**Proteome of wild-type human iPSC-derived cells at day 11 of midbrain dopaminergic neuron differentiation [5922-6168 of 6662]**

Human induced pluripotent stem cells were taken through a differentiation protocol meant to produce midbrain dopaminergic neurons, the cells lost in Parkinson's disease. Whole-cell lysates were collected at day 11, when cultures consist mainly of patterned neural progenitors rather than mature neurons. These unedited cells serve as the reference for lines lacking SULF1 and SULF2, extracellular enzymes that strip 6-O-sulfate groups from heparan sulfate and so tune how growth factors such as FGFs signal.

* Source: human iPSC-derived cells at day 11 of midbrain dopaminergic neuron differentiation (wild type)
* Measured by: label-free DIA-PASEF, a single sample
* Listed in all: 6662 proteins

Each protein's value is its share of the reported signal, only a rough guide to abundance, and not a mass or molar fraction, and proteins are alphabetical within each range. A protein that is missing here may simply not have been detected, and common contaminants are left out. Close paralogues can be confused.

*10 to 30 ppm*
* ABL1 Tyrosine-protein kinase ABL1 [P00519]
* ABRAXAS2 BRISC complex subunit Abraxas 2 [Q15018]
* ADAT1 tRNA-specific adenosine deaminase 1 [Q9BUB4]
* AGPAT3 1-acyl-sn-glycerol-3-phosphate acyltransferase gamma [Q9NRZ7]
* ALMS1 Centrosome-associated protein ALMS1 [Q8TCU4]
* ANAPC11 Anaphase-promoting complex subunit 11 [Q9NYG5]
* AP4S1 AP-4 complex subunit sigma-1 [Q9Y587]
* ARHGAP21 Rho GTPase-activating protein 21 [Q5T5U3]
* ARL4A ADP-ribosylation factor-like protein 4A [P40617]
* ARL5A ADP-ribosylation factor-like protein 5A [Q9Y689]
* ATG13 Autophagy-related protein 13 [O75143]
* ATG9A Autophagy-related protein 9A [Q7Z3C6]
* ATP11B Phospholipid-transporting ATPase IF [Q9Y2G3]
* ATPAF2 ATP synthase mitochondrial F1 complex assembly factor 2 [Q8N5M1]
* BCAR1 Breast cancer anti-estrogen resistance protein 1 [P56945]
* BCAR3 Breast cancer anti-estrogen resistance protein 3 [O75815]
* BCL9L B-cell CLL/lymphoma 9-like protein [Q86UU0]
* BICRA BRD4-interacting chromatin-remodeling complex-associated protein [Q9NZM4]
* BLOC1S5 Biogenesis of lysosome-related organelles complex 1 subunit 5 [Q8TDH9]
* BRMS1 Breast cancer metastasis-suppressor 1 [Q9HCU9]
* BSDC1 BSD domain-containing protein 1 [Q9NW68]
* CA4 Carbonic anhydrase 4 [P22748]
* CARNMT1 Carnosine N-methyltransferase [Q8N4J0]
* CAVIN1 Caveolae-associated protein 1 [Q6NZI2]
* CCDC80 Coiled-coil domain-containing protein 80 [Q76M96]
* CCP110 Centriolar coiled-coil protein of 110 kDa [O43303]
* CEP290 Centrosomal protein of 290 kDa [O15078]
* CHKA Choline kinase alpha [P35790]
* COL6A2 Collagen alpha-2(VI) chain [P12110]
* CRAT Carnitine O-acetyltransferase [P43155]
* CTDNEP1 CTD nuclear envelope phosphatase 1 [O95476]
* CUEDC1 CUE domain-containing protein 1 [Q9NWM3]
* DALRD3 DALR anticodon-binding domain-containing protein 3 [Q5D0E6]
* DAPK1 Death-associated protein kinase 1 [P53355]
* DCBLD2 Discoidin, CUB and LCCL domain-containing protein 2 [Q96PD2]
* DENND2A DENN domain-containing protein 2A [Q9ULE3]
* DHDDS Dehydrodolichyl diphosphate synthase complex subunit DHDDS [Q86SQ9]
* DPH2 2-(3-amino-3-carboxypropyl)histidine synthase subunit 2 [Q9BQC3]
* DROSHA Ribonuclease 3 [Q9NRR4]
* EEF2K Eukaryotic elongation factor 2 kinase [O00418]
* ELAC1 Zinc phosphodiesterase ELAC protein 1 [Q9H777]
* ETV3 ETS translocation variant 3 [P41162]
* EXT1 Exostosin-1 [Q16394]
* FBXO11 F-box only protein 11 [Q86XK2]
* FBXO28 F-box only protein 28 [Q9NVF7]
* FBXO38 F-box only protein 38 [Q6PIJ6]
* FERRY3 Ferry endosomal RAB5 effector complex subunit 3 [Q9NQ89]
* FEZ2 Fasciculation and elongation protein zeta-2 [Q9UHY8]
* FGF12 Fibroblast growth factor 12 [P61328]
* FHIP1B FHF complex subunit HOOK-interacting protein 1B [Q8N612]
* FOXRED2 FAD-dependent oxidoreductase domain-containing protein 2 [Q8IWF2]
* FURIN Furin [P09958]
* FYN Tyrosine-protein kinase Fyn [P06241]
* GGA3 ADP-ribosylation factor-binding protein GGA3 [Q9NZ52]
* GRIP2 Glutamate receptor-interacting protein 2 [Q9C0E4]
* HDHD3 Haloacid dehalogenase-like hydrolase domain-containing protein 3 [Q9BSH5]
* HEATR5A HEAT repeat-containing protein 5A [Q86XA9]
* HMMR Hyaluronan mediated motility receptor [O75330]
* HRC Sarcoplasmic reticulum histidine-rich calcium-binding protein [P23327]
* HUS1 Checkpoint protein HUS1 [O60921]
* ICE2 Little elongation complex subunit 2 [Q659A1]
* IRAK4 Interleukin-1 receptor-associated kinase 4 [Q9NWZ3]
* ITGA3 Integrin alpha-3 [P26006]
* KANSL1 KAT8 regulatory NSL complex subunit 1 [Q7Z3B3]
* KAT2A Histone acetyltransferase KAT2A [Q92830]
* KHDC4 KH homology domain-containing protein 4 [Q7Z7F0]
* KXD1 KxDL motif-containing protein 1 [Q9BQD3]
* MAP3K1 Mitogen-activated protein kinase kinase kinase 1 [Q13233]
* MARCHF6 E3 ubiquitin-protein ligase MARCHF6 [O60337]
* MFSD10 Major facilitator superfamily domain-containing protein 10 [Q14728]
* MGAT1 Alpha-1,3-mannosyl-glycoprotein 2-beta-N-acetylglucosaminyltransferase [P26572]
* MLLT1 Protein ENL [Q03111]
* MON1B Vacuolar fusion protein MON1 homolog B [Q7L1V2]
* MRFAP1 MORF4 family-associated protein 1 [Q9Y605]
* MRNIP MRN complex-interacting protein [Q6NTE8]
* MRPL28 Large ribosomal subunit protein bL28m [Q13084]
* MTHFR Methylenetetrahydrofolate reductase (NADPH) [P42898]
* MUTYH Adenine DNA glycosylase [Q9UIF7]
* NCEH1 Neutral cholesterol ester hydrolase 1 [Q6PIU2]
* NDUFAF5 Arginine-hydroxylase NDUFAF5, mitochondrial [Q5TEU4]
* NEXN Nexilin [Q0ZGT2]
* NHSL3 NHS-like protein 3 [Q9P206]
* NME4 Nucleoside diphosphate kinase, mitochondrial [O00746]
* NOMO2 BOS complex subunit NOMO2 [Q5JPE7]
* NR2C1 Nuclear receptor subfamily 2 group C member 1 [P13056]
* NRXN3 Neurexin-3-beta [Q9HDB5]
* OPTN Optineurin [Q96CV9]
* ORC1 Origin recognition complex subunit 1 [Q13415]
* PAXIP1 PAX-interacting protein 1 [Q6ZW49]
* PCDH7 Protocadherin-7 [O60245]
* PEX13 Peroxisomal membrane protein PEX13 [Q92968]
* PI4KB Phosphatidylinositol 4-kinase beta [Q9UBF8]
* PINX1 PIN2/TERF1-interacting telomerase inhibitor 1 [Q96BK5]
* PIPOX Peroxisomal sarcosine oxidase [Q9P0Z9]
* PLEKHM2 Pleckstrin homology domain-containing family M member 2 [Q8IWE5]
* POLE2 DNA polymerase epsilon subunit 2 [P56282]
* PRDM10 PR domain zinc finger protein 10 [Q9NQV6]
* PSRC1 Proline/serine-rich coiled-coil protein 1 [Q6PGN9]
* PXK PX domain-containing protein kinase-like protein [Q7Z7A4]
* RGS10 Regulator of G-protein signaling 10 [O43665]
* RMI2 RecQ-mediated genome instability protein 2 [Q96E14]
* RNF167 E3 ubiquitin-protein ligase RNF167 [Q9H6Y7]
* RNF34 E3 ubiquitin-protein ligase RNF34 [Q969K3]
* RTTN Rotatin [Q86VV8]
* SATB1 DNA-binding protein SATB1 [Q01826]
* SAV1 Protein salvador homolog 1 [Q9H4B6]
* SERPINI1 Neuroserpin [Q99574]
* SIVA1 Apoptosis regulatory protein Siva [O15304]
* SLC25A33 Solute carrier family 25 member 33 [Q9BSK2]
* SNAPC4 snRNA-activating protein complex subunit 4 [Q5SXM2]
* STAT6 Signal transducer and activator of transcription 6 [P42226]
* STIM2 Stromal interaction molecule 2 [Q9P246]
* TARS3 Threonine--tRNA ligase 2, cytoplasmic [A2RTX5]
* TBC1D20 TBC1 domain family member 20 [Q96BZ9]
* TCEANC2 Transcription elongation factor A N-terminal and central domain-containing protein 2 [Q96MN5]
* TDG G/T mismatch-specific thymine DNA glycosylase [Q13569]
* TENT4B Terminal nucleotidyltransferase 4B [Q8NDF8]
* TGFB1 Transforming growth factor beta-1 proprotein [P01137]
* THAP11 THAP domain-containing protein 11 [Q96EK4]
* THAP12 52 kDa repressor of the inhibitor of the protein kinase [O43422]
* TMEM126A Transmembrane protein 126A [Q9H061]
* TMLHE Trimethyllysine dioxygenase, mitochondrial [Q9NVH6]
* TPPP Tubulin polymerization-promoting protein [O94811]
* TRAF3 TNF receptor-associated factor 3 [Q13114]
* TRAF3IP1 TRAF3-interacting protein 1 [Q8TDR0]
* TRIM59 Tripartite motif-containing protein 59 [Q8IWR1]
* TRPT1 tRNA 2'-phosphotransferase 1 [Q86TN4]
* TTC12 Tetratricopeptide repeat protein 12 [Q9H892]
* TXNDC15 Thioredoxin domain-containing protein 15 [Q96J42]
* UNK RING finger protein unkempt homolog [Q9C0B0]
* VLDLR Very low-density lipoprotein receptor [P98155]
* VPS50 Syndetin [Q96JG6]
* VRTN Vertnin [Q9H8Y1]
* WWC2 Protein WWC2 [Q6AWC2]
* ZBTB12 Zinc finger and BTB domain-containing protein 12 [Q9Y330]
* ZBTB43 Zinc finger and BTB domain-containing protein 43 [O43298]
* ZDHHC17 Palmitoyltransferase ZDHHC17 [Q8IUH5]
* ZNF660 Zinc finger protein 660 [Q6AZW8]
* ZNF777 Zinc finger protein 777 [Q9ULD5]
* ZSCAN25 Zinc finger and SCAN domain-containing protein 25 [Q6NSZ9]

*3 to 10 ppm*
* ACVR1B Activin receptor type-1B [P36896]
* ADAMTS16 A disintegrin and metalloproteinase with thrombospondin motifs 16 [Q8TE57]
* AGMAT Guanidino acid hydrolase, mitochondrial [Q9BSE5]
* AP5B1 AP-5 complex subunit beta-1 [Q2VPB7]
* ARHGEF10 Rho guanine nucleotide exchange factor 10 [O15013]
* ASAP2 Arf-GAP with SH3 domain, ANK repeat and PH domain-containing protein 2 [O43150]
* B4GALT1 Beta-1,4-galactosyltransferase 1 [P15291]
* BLTP3A Bridge-like lipid transfer protein family member 3A [Q6BDS2]
* CA8 Carbonic anhydrase-related protein [P35219]
* CABIN1 Calcineurin-binding protein cabin-1 [Q9Y6J0]
* CHPF2 Chondroitin sulfate glucuronyltransferase [Q9P2E5]
* CLK1/CLK4 Dual specificity protein kinase CLK1 [P49759]
* CMC2 COX assembly mitochondrial protein 2 homolog [Q9NRP2]
* COL11A1 Collagen alpha-1(XI) chain [P12107]
* COQ8A Atypical kinase COQ8A, mitochondrial [Q8NI60]
* COX11 Cytochrome c oxidase assembly protein COX11, mitochondrial [Q9Y6N1]
* COX15 Heme A synthase COX15 [Q7KZN9]
* CWF19L2 CWF19-like protein 2 [Q2TBE0]
* DCAF10 DDB1- and CUL4-associated factor 10 [Q5QP82]
* DMTN Dematin [Q08495]
* DSC2 Desmocollin-2 [Q02487]
* EDRF1 Erythroid differentiation-related factor 1 [Q3B7T1]
* EFR3A Protein EFR3 homolog A [Q14156]
* ELMO1 Engulfment and cell motility protein 1 [Q92556]
* ENTPD6 Ectonucleoside triphosphate diphosphohydrolase 6 [O75354]
* FGFR1OP2 FGFR1 oncogene partner 2 [Q9NVK5]
* FXN Frataxin, mitochondrial [Q16595]
* FZD2 Frizzled-2 [Q14332]
* GALNT10 Polypeptide N-acetylgalactosaminyltransferase 10 [Q86SR1]
* GGNBP2 Gametogenetin-binding protein 2 [Q9H3C7]
* GLB1L Beta-galactosidase-1-like protein [Q6UWU2]
* HACE1 E3 ubiquitin-protein ligase HACE1 [Q8IYU2]
* HIGD1A HIG1 domain family member 1A, mitochondrial [Q9Y241]
* ING3 Inhibitor of growth protein 3 [Q9NXR8]
* INPP5A Inositol polyphosphate-5-phosphatase A [Q14642]
* ISLR Immunoglobulin superfamily containing leucine-rich repeat protein [O14498]
* KBTBD2 Kelch repeat and BTB domain-containing protein 2 [Q8IY47]
* KYAT1 Kynurenine--oxoglutarate transaminase 1 [Q16773]
* LRRC14 Leucine-rich repeat-containing protein 14 [Q15048]
* MEGF8 Multiple epidermal growth factor-like domains protein 8 [Q7Z7M0]
* MICALL1 MICAL-like protein 1 [Q8N3F8]
* MINK1 Misshapen-like kinase 1 [Q8N4C8]
* MRPS35 Small ribosomal subunit protein mS35 [P82673]
* MSANTD2 Myb/SANT-like DNA-binding domain-containing protein 2 [Q6P1R3]
* MSL2 E3 ubiquitin-protein ligase MSL2 [Q9HCI7]
* MYD88 Myeloid differentiation primary response protein MyD88 [Q99836]
* NAT9 Alpha/beta-tubulin-N-acetyltransferase 9 [Q9BTE0]
* NDEL1 Nuclear distribution protein nudE-like 1 [Q9GZM8]
* NDN Necdin [Q99608]
* NDRG1 Protein NDRG1 [Q92597]
* NDUFB5 NADH dehydrogenase [ubiquinone] 1 beta subcomplex subunit 5, mitochondrial [O43674]
* NSL1 Kinetochore-associated protein NSL1 homolog [Q96IY1]
* OBI1 ORC ubiquitin ligase 1 [Q5W0B1]
* PANK3 Pantothenate kinase 3 [Q9H999]
* PCF11 Pre-mRNA cleavage complex 2 protein Pcf11 [O94913]
* PDCD2 Programmed cell death protein 2 [Q16342]
* PDE5A cGMP-specific 3',5'-cyclic phosphodiesterase [O76074]
* PDE7A High affinity 3',5'-cyclic-AMP phosphodiesterase 7A [Q13946]
* PDZRN3 E3 ubiquitin-protein ligase PDZRN3 [Q9UPQ7]
* PGAP6 Post-GPI attachment to proteins factor 6 [Q9HCN3]
* PGS1 CDP-diacylglycerol--glycerol-3-phosphate 3-phosphatidyltransferase, mitochondrial [Q32NB8]
* PHRF1 PHD and RING finger domain-containing protein 1 [Q9P1Y6]
* PI4K2B Phosphatidylinositol 4-kinase type 2-beta [Q8TCG2]
* PIMREG Protein PIMREG [Q9BSJ6]
* PLBD1 Phospholipase B-like 1 [Q6P4A8]
* PLXNB1 Plexin-B1 [O43157]
* PPP2R3A Serine/threonine-protein phosphatase 2A regulatory subunit B'' subunit alpha [Q06190]
* PRC1 Protein regulator of cytokinesis 1 [O43663]
* PRKD3 Serine/threonine-protein kinase D3 [O94806]
* PRPF40B Pre-mRNA-processing factor 40 homolog B [Q6NWY9]
* PRR12 Proline-rich protein 12 [Q9ULL5]
* RANBP17 Ran-binding protein 17 [Q9H2T7]
* RBMXL1 RNA binding motif protein, X-linked-like-1 [Q96E39]
* RGP1 RAB6A-GEF complex partner protein 2 [Q92546]
* RIOX2 Ribosomal oxygenase 2 [Q8IUF8]
* RNF5 E3 ubiquitin-protein ligase RNF5 [Q99942]
* SECISBP2 Selenocysteine insertion sequence-binding protein 2 [Q96T21]
* SIPA1L1 Signal-induced proliferation-associated 1-like protein 1 [O43166]
* SIX4 Homeobox protein SIX4 [Q9UIU6]
* SIX5 Homeobox protein SIX5 [Q8N196]
* SLC12A9 Solute carrier family 12 member 9 [Q9BXP2]
* SMARCD3 SWI/SNF-related matrix-associated actin-dependent regulator of chromatin subfamily D member 3 [Q6STE5]
* SMOC1 SPARC-related modular calcium-binding protein 1 [Q9H4F8]
* SNUPN Snurportin-1 [O95149]
* SNX17 Sorting nexin-17 [Q15036]
* SOAT1 Sterol O-acyltransferase 1 [P35610]
* SPA17 Sperm surface protein Sp17 [Q15506]
* STYX Serine/threonine/tyrosine-interacting protein [Q8WUJ0]
* TAF3 Transcription initiation factor TFIID subunit 3 [Q5VWG9]
* TANGO2 Transport and Golgi organization protein 2 homolog [Q6ICL3]
* TBC1D1 TBC1 domain family member 1 [Q86TI0]
* TEFM Transcription elongation factor, mitochondrial [Q96QE5]
* TERF1 Telomeric repeat-binding factor 1 [P54274]
* TFDP1 Transcription factor Dp-1 [Q14186]
* TFPT TCF3 fusion partner [P0C1Z6]
* THEM6 Protein THEM6 [Q8WUY1]
* TIMM10B Mitochondrial import inner membrane translocase subunit Tim10 B [Q9Y5J6]
* TMEM147 BOS complex subunit TMEM147 [Q9BVK8]
* TRIM21 E3 ubiquitin-protein ligase TRIM21 [P19474]
* TRMT10A tRNA methyltransferase 10 homolog A [Q8TBZ6]
* TSTD2 Thiosulfate sulfurtransferase/rhodanese-like domain-containing protein 2 [Q5T7W7]
* UBE2L6 Ubiquitin/ISG15-conjugating enzyme E2 L6 [O14933]
* UST Uronyl 2-sulfotransferase [Q9Y2C2]
* XYLT2 Xylosyltransferase 2 [Q9H1B5]
* ZBED4 Zinc finger BED domain-containing protein 4 [O75132]
* ZBTB21 Zinc finger and BTB domain-containing protein 21 [Q9ULJ3]
* ZMAT3 Zinc finger matrin-type protein 3 [Q9HA38]